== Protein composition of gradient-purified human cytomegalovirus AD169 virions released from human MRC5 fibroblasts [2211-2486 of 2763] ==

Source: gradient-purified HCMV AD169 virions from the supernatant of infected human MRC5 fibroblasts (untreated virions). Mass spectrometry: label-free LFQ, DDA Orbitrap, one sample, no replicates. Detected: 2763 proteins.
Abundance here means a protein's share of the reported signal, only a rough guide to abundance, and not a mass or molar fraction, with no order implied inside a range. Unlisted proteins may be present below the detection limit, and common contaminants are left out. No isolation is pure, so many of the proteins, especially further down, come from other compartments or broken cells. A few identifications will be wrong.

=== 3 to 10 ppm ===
Acetoacetyl-CoA synthetase (AACS); Phosphatidylserine lipase ABHD16A (ABHD16A); Long-chain-fatty-acid--CoA ligase 1 (ACSL1); Disintegrin and metalloproteinase domain-containing protein 10 (ADAM10); Disintegrin and metalloproteinase domain-containing protein 17 (ADAM17); Adhesion G protein-coupled receptor A2 (ADGRA2); ADP-ribosylhydrolase ARH3 (ADPRS); Protein AHNAK2 (AHNAK2); A-kinase anchor protein 11 (AKAP11); Dolichyl-phosphate beta-glucosyltransferase (ALG5); Anthrax toxin receptor 1 (ANTXR1); Anthrax toxin receptor 2 (ANTXR2); Annexin A3 (ANXA3); Gamma-secretase subunit APH-1A (APH1A); Serine/threonine-protein kinase A-Raf (ARAF); Rho guanine nucleotide exchange factor 17 (ARHGEF17); Rho guanine nucleotide exchange factor 40 (ARHGEF40); E3 ubiquitin-protein ligase ARIH1 (ARIH1); ADP-ribosylation factor-like protein 2 (ARL2); LisH domain-containing protein ARMC9 (ARMC9); Activating signal cointegrator 1 complex subunit 2 (ASCC2); Ubiquitin-like-conjugating enzyme ATG3 (ATG3).
V-type proton ATPase subunit S1 (ATP6AP1); Probable phospholipid-transporting ATPase IIB (ATP9B); BRISC and BRCA1-A complex member 2 (BABAM2); B-cell receptor-associated protein 29 (BCAP29); Bleomycin hydrolase (BLMH); Lys-63-specific deubiquitinase BRCC36 (BRCC3); Protein C10 (C12orf57); Calcium homeostasis modulator protein 2 (CALHM2); Chromobox protein homolog 3 (CBX3); Membrane cofactor protein (CD46); Cell division cycle protein 23 homolog (CDC23); Cadherin-11 (CDH11); CDK5 regulatory subunit-associated protein 3 (CDK5RAP3); Cyclin-dependent kinase 4 inhibitor C (CDKN2C); Charged multivesicular body protein 2a (CHMP2A); Cysteine and histidine-rich domain-containing protein 1 (CHORDC1); CBY1-interacting BAR domain-containing protein 2 (CIBAR2); CDGSH iron-sulfur domain-containing protein 2 (CISD2); Clathrin interactor 1 (CLINT1); Carboxymethylenebutenolidase homolog (CMBL); CCR4-NOT transcription complex subunit 9 (CNOT9); Collagen alpha-1(XVIII) chain (COL18A1).
COMM domain-containing protein 8 (COMMD8); Coatomer subunit gamma-2 (COPG2); COP9 signalosome complex subunit 7b (COPS7B); Beta/gamma crystallin domain-containing protein 1 (CRYBG1); Casein kinase I isoform alpha (CSNK1A1); NADH-cytochrome b5 reductase 1 (CYB5R1); Cytochrome P450 20A1 (CYP20A1); Small ribosomal subunit protein mS29 (DAP3); Dehydrogenase/reductase SDR family member 1 (DHRS1); ATP-dependent RNA helicase DHX30 (DHX30); Disco-interacting protein 2 homolog A (DIP2A); H/ACA ribonucleoprotein complex subunit DKC1 (DKC1); 5-hydroxymethyl-dUMP N-hydrolase (DNPH1); Dedicator of cytokinesis protein 5 (DOCK5); Protein DPCD (DPCD); Dual specificity protein phosphatase 23 (DUSP23); Dual specificity tyrosine-phosphorylation-regulated kinase 1A (DYRK1A); Ethylmalonyl-CoA decarboxylase (ECHDC1); EGF-like repeat and discoidin I-like domain-containing protein 3 (EDIL3); Selenocysteine-specific elongation factor (EEFSEC); EF-hand calcium-binding domain-containing protein 14 (EFCAB14); EF-hand domain-containing protein D2 (EFHD2).
eIF-2-alpha kinase GCN2 (EIF2AK4); Translation initiation factor eIF2B subunit delta (EIF2B4); Eukaryotic translation initiation factor 3 subunit J (EIF3J); EARP and GARP complex-interacting protein 1 (EIPR1); ELMO domain-containing protein 2 (ELMOD2); ER membrane protein complex subunit 10 (EMC10); Echinoderm microtubule-associated protein-like 3 (EML3); Endonuclease domain-containing 1 protein (ENDOD1); Band 4.1-like protein 5 (EPB41L5); Ectopic P granules protein 5 homolog (EPG5); Endoplasmic reticulum metallopeptidase 1 (ERMP1); Fatty acid desaturase 3 (FADS3); Oxaloacetate tautomerase FAHD1, mitochondrial (FAHD1); Protein FAM234B (FAM234B); Fibulin-5 (FBLN5); F-box/LRR-repeat protein 8 (FBXL8); Tyrosine-protein kinase Fer (FER); Peptidyl-prolyl cis-trans isomerase FKBP8 (FKBP8); Fructosamine-3-kinase (FN3K); Far upstream element-binding protein 3 (FUBP3); Frizzled-2 (FZD2); Ras GTPase-activating protein-binding protein 2 (G3BP2).
Glutamate--cysteine ligase regulatory subunit (GCLM); Gamma-glutamyl hydrolase (GGH); Glutamine synthetase (GLUL); GMP reductase 1 (GMPR); Golgi-associated PDZ and coiled-coil motif-containing protein (GOPC); Retinoic acid-induced protein 3 (GPRC5A); GrpE protein homolog 1, mitochondrial (GRPEL1); Glutathione S-transferase theta-1 (GSTT1); Guanylate kinase (GUK1); Hydroxyacylglutathione hydrolase, mitochondrial (HAGH); Holocytochrome c-type synthase (HCCS); Histone deacetylase 2 (HDAC2); Protein deacetylase HDAC6 (HDAC6); Haloacid dehalogenase-like hydrolase domain-containing protein 2 (HDHD2); Protein Hikeshi (HIKESHI); Heterochromatin protein 1-binding protein 3 (HP1BP3); Heat shock 70 kDa protein 12B (HSPA12B); Heat shock 70 kDa protein 13 (HSPA13); Huntingtin (HTT); Insulin-degrading enzyme (IDE); Intraflagellar transport protein 56 (IFT56); Immunoglobulin superfamily member 8 (IGSF8).
Interleukin enhancer-binding factor 3 (ILF3); Inositol polyphosphate-5-phosphatase A (INPP5A); Integrin alpha-6 (ITGA6); Far upstream element-binding protein 2 (KHSRP); Dyslexia-associated protein KIAA0319-like protein (KIAA0319L); Kinesin-like protein KIF2A (KIF2A); Kinesin-like protein KIF3B (KIF3B); Kinectin (KTN1); Leucine--tRNA ligase, mitochondrial (LARS2); Delta(14)-sterol reductase LBR (LBR); Lysocardiolipin acyltransferase 1 (LCLAT1); LEM domain-containing protein 2 (LEMD2); G-protein coupled receptor-associated protein LMBRD2 (LMBRD2); Lysophospholipid acyltransferase 5 (LPCAT3); Lipopolysaccharide-responsive and beige-like anchor protein (LRBA); Alpha-2-macroglobulin receptor-associated protein (LRPAP1); Volume-regulated anion channel subunit LRRC8D (LRRC8D); Alpha-mannosidase 2 (MAN2A1); Dual specificity mitogen-activated protein kinase kinase 1 (MAP2K1); Mitogen-activated protein kinase kinase kinase kinase 5 (MAP4K5); Target of rapamycin complex 2 subunit MAPKAP1 (MAPKAP1); E3 ubiquitin-protein ligase MARCHF5 (MARCHF5).
Serine/threonine-protein kinase MARK2 (MARK2); Muscleblind-like protein 1 (MBNL1); Methyltransferase-like 26 (METTL26); E3 ubiquitin-protein ligase Midline-1 (MID1); Migration and invasion enhancer 1 (MIEN1); Target of rapamycin complex subunit LST8 (MLST8); Corrinoid adenosyltransferase MMAB (MMAB); Myosin phosphatase Rho-interacting protein (MPRIP); Large ribosomal subunit protein uL22m (MRPL22); Large ribosomal subunit protein mL49 (MRPL49); Large ribosomal subunit protein mL50 (MRPL50); Small ribosomal subunit protein uS17m (MRPS17); Small ribosomal subunit protein mS40 (MRPS18B); Small ribosomal subunit protein mS27 (MRPS27); Small ribosomal subunit protein mS31 (MRPS31); Small ribosomal subunit protein mS35 (MRPS35); Mitochondrial peptide methionine sulfoxide reductase (MSRA); Bifunctional methylenetetrahydrofolate dehydrogenase/cyclohydrolase, mitochondrial (MTHFD2); Metaxin-1 (MTX1); Multivesicular body subunit 12A (MVB12A); N-alpha-acetyltransferase 50 (NAA50); Alpha-N-acetylgalactosaminidase (NAGA).
SH2/SH3 adapter protein NCK1 (NCK1); NADH dehydrogenase [ubiquinone] 1 alpha subcomplex subunit 2 (NDUFA2); NADH dehydrogenase [ubiquinone] 1 alpha subcomplex subunit 3 (NDUFA3); NADH dehydrogenase [ubiquinone] 1 alpha subcomplex subunit 6 (NDUFA6); NADH dehydrogenase [ubiquinone] 1 beta subcomplex subunit 5, mitochondrial (NDUFB5); NADH dehydrogenase [ubiquinone] 1 beta subcomplex subunit 7 (NDUFB7); NADH dehydrogenase [ubiquinone] 1 beta subcomplex subunit 8, mitochondrial (NDUFB8); NADH dehydrogenase [ubiquinone] iron-sulfur protein 5 (NDUFS5); NADH dehydrogenase [ubiquinone] iron-sulfur protein 7, mitochondrial (NDUFS7); Nectin-3 (NECTIN3); Merlin (NF2); Neurofascin (NFASC); Cysteine desulfurase (NFS1); Na(+)/H(+) exchange regulatory cofactor NHE-RF1 (NHERF1); RNA cytosine C(5)-methyltransferase NSUN2 (NSUN2); Protein numb homolog (NUMB); Nuclear pore complex protein Nup93 (NUP93); 2'-5'-oligoadenylate synthase 2 (OAS2); Protein odr-4 homolog (ODR4); Esterase OVCA2 (OVCA2); Phosphofurin acidic cluster sorting protein 1 (PACS1); Protein PBDC1 (PBDC1).
28 kDa heat- and acid-stable phosphoprotein (PDAP1); Inactive tyrosine-protein kinase PEAK1 (PEAK1); Peroxisomal targeting signal 1 receptor (PEX5); Prefoldin subunit 1 (PFDN1); Phosphatidylinositol 5-phosphate 4-kinase type-2 beta (PIP4K2B); Phosphatidylinositol 5-phosphate 4-kinase type-2 gamma (PIP4K2C); Phosphatidylinositol transfer protein alpha isoform (PITPNA); 5'-3' exonuclease PLD3 (PLD3); Plasminogen receptor (KT) (PLGRKT); Plexin-D1 (PLXND1); Phosphomannomutase 1 (PMM1); Purine nucleoside phosphorylase (PNP); Pyridoxine-5'-phosphate oxidase (PNPO); Protein O-glucosyltransferase 3 (POGLUT3); DNA-directed RNA polymerase II subunit RPB2 (POLR2B); Peptidyl-prolyl cis-trans isomerase C (PPIC); Protein phosphatase 1A (PPM1A); Serine/threonine-protein phosphatase 2A 56 kDa regulatory subunit epsilon isoform (PPP2R5E); Serine/threonine-protein phosphatase 4 catalytic subunit (PPP4C); Protein kinase C delta type (PRKCD); Phosphoribosyltransferase domain-containing protein 1 (PRTFDC1); Presenilin-1 (PSEN1).
Proteasome subunit beta type-8 (PSMB8); Tyrosine-protein phosphatase non-receptor type 1 (PTPN1); Tyrosine-protein phosphatase non-receptor type 9 (PTPN9); Pseudouridine-5'-phosphatase (PUDP); Ras-related protein Rab-27A (RAB27A); Ras-related protein Rab-4A (RAB4A); Ras-related protein Rab-6B (RAB6B); Ras GTPase-activating protein 1 (RASA1); Ras GTPase-activating protein 3 (RASA3); Splicing factor 45 (RBM17); Protein RCC2 (RCC2); Receptor expression-enhancing protein 5 (REEP5); Reelin (RELN); Rho-related GTP-binding protein RhoB (RHOB); Mitochondrial Rho GTPase 1 (RHOT1); E3 ubiquitin-protein ligase RNF114 (RNF114); Ribosomal protein S6 kinase beta-1 (RPS6KB1); Ribosome-binding protein 1 (RRBP1); RUS family member 1 (RUSF1); Sterile alpha motif domain-containing protein 9-like (SAMD9L); Nucleoporin SEH1 (SEH1L); Selenide, water dikinase 1 (SEPHS1).
Selenide, water dikinase 2 (SEPHS2); Leukocyte elastase inhibitor (SERPINB1); Serpin B8 (SERPINB8); SH3 domain-binding protein 4 (SH3BP4); Endophilin-B2 (SH3GLB2); Solute carrier family 12 member 9 (SLC12A9); Long-chain fatty acid transport protein 4 (SLC27A4); Proton-coupled zinc antiporter SLC30A1 (SLC30A1); Sodium-coupled neutral amino acid symporter 2 (SLC38A2); Sodium/hydrogen exchanger 6 (SLC9A6); Sorting nexin-12 (SNX12); Sequestosome-1 (SQSTM1); Serine/arginine-rich splicing factor 3 (SRSF3); Serine/arginine-rich splicing factor 6 (SRSF6); Serine/arginine-rich splicing factor 9 (SRSF9); Sarcospan (SSPN); Serine/threonine-protein kinase 10 (STK10); Serine/threonine-protein kinase 24 (STK24); Stathmin (STMN1); Activated RNA polymerase II transcriptional coactivator p15 (SUB1); Serine/threonine-protein kinase TAO2 (TAOK2); TBC1 domain family member 2A (TBC1D2).
TBC1 domain family member 8B (TBC1D8B); Serine/threonine-protein kinase TBK1 (TBK1); Transforming growth factor-beta receptor-associated protein 1 (TGFBRAP1); Mitochondrial import inner membrane translocase subunit TIM50 (TIMM50); Metalloproteinase inhibitor 2 (TIMP2); Thioredoxin-related transmembrane protein 2 (TMX2); 182 kDa tankyrase-1-binding protein (TNKS1BP1); Torsin-1B (TOR1B); Transformer-2 protein homolog alpha (TRA2A); Transformer-2 protein homolog beta (TRA2B); TRAF3-interacting protein 1 (TRAF3IP1); Trafficking protein particle complex subunit 11 (TRAPPC11); Trafficking protein particle complex subunit 4 (TRAPPC4); Trafficking protein particle complex subunit 8 (TRAPPC8); tRNA (guanine(10)-N(2))-methyltransferase TRMT11 (TRMT11); Tumor susceptibility gene 101 protein (TSG101); Tetratricopeptide repeat protein 7B (TTC7B); Twinfilin-1 (TWF1); (E3-independent) E2 ubiquitin-conjugating enzyme (UBE2O); Ubiquitin-protein ligase E3A (UBE3A); Uracil-DNA glycosylase (UL114) from Human cytomegalovirus; Protein UL29/UL28 (UL29) from Human cytomegalovirus.
DNA polymerase catalytic subunit (UL54) from Human cytomegalovirus; Vesicle-associated membrane protein-associated protein B/C (VAPB); Spermatogenesis-defective protein 39 homolog (VIPAS39); Vacuolar protein sorting-associated protein 26B (VPS26B); Vacuolar protein sorting-associated protein 28 homolog (VPS28); WD repeat-containing protein 26 (WDR26); WD repeat-containing protein 37 (WDR37); Protein wntless homolog (WLS); Protein YIPF6 (YIPF6); Zinc finger CCCH-type antiviral protein 1-like (ZC3HAV1L); Zinc finger FYVE domain-containing protein 1 (ZFYVE1); Zinc finger ZZ-type and EF-hand domain-containing protein 1 (ZZEF1).